# 4-Hydroxycoumarin

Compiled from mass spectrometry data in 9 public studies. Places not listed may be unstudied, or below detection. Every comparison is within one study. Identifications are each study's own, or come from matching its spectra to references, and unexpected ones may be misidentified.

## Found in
blood plasma (Homo sapiens)	7 studies
urine (Homo sapiens)	2 studies
blood serum (Homo sapiens)	1 study
blood serum (Homo sapiens with Plasmodium falciparum)	1 study
blood plasma (Rattus norvegicus)	1 study

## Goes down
obesity without neuropathy vs lean controls, in blood plasma of obese adults vs blood plasma of lean adults without neuropathy: 2.3× (n=43)
obese with neuropathy vs lean controls, in blood plasma of obese adults vs blood plasma of lean adults without neuropathy: 2.2× (n=43)
current smokers vs never smokers, in blood plasma of older adults from the COPDGene cohort: 1.6× (n=65)